== accD Acetyl-coenzyme A carboxylase carboxyl transferase subunit beta in Helicobacter pylori [Q9ZKQ1] ==

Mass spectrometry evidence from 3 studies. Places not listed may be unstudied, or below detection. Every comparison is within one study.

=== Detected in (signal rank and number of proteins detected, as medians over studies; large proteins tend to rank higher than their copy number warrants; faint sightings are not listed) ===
cultured cells	#570 of 1100 (3 studies, 440 to 710)

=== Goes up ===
trypsin shaving vs no trypsin, 10 min, unfixed cells — shaving supernatant of live Helicobacter pylori strain J99 cells — 35x (n=4)
trypsin shaving vs no trypsin, 20 min, unfixed cells — shaving supernatant of live Helicobacter pylori strain J99 cells — 26x (n=4)
trypsin shaving vs no trypsin, 30 min, unfixed cells — shaving supernatant of live Helicobacter pylori strain J99 cells — 13x (n=4)
trypsin shaving vs no trypsin, 10 min, PFA-fixed cells — shaving supernatant of live Helicobacter pylori strain J99 cells — 9.1x (n=4)
trypsin shaving vs no trypsin, 30 min, PFA-fixed cells — shaving supernatant of live Helicobacter pylori strain J99 cells — 4.6x (n=4)
luteolin (32 ug/ml, 24 h) vs DMSO — Helicobacter pylori ATCC 43504 cultures — 1.6x (n=3)